Title: SCO2123, Esterase/lipase, Streptomyces coelicolor

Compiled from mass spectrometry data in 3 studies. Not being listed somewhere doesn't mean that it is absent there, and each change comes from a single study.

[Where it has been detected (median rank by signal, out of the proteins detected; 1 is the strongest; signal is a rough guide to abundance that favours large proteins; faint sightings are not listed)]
  cultured cells [no. 460 of 2000 (3 studies, 460 to 920)]

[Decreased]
  strain 2H1I vs wild type, in Streptomyces coelicolor colonies grown on SFM agar: 2.5x (n=3)
  strain 9H1A vs wild type, in Streptomyces coelicolor colonies grown on SFM agar: 3x (n=3)